Mus musculus Uncharacterized protein (Gm10073)

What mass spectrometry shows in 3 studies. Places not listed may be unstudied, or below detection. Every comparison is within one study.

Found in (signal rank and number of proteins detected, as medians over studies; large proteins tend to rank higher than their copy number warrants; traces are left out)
somites | #530 of 7500 (1 study)
anterior presomitic mesoderm | #570 of 7500 (1 study)
posterior presomitic mesoderm | #760 of 7400 (1 study)

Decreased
epiblast-like cells differentiated for 48 h from mouse J1 embryonic stem cells vs naive mouse J1 embryonic stem cells cultured in 2i/LIF | epiblast-like cells (48 h differentiation) vs naive embryonic stem cells, both wild type | 1.7-fold (n=3)

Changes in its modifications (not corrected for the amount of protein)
S104 phosphorylation (UID24823): mouse IB10 embryonic stem cells | 1 Gy X-rays vs unirradiated, 5 min after irradiation | 1.5-fold higher (n=6)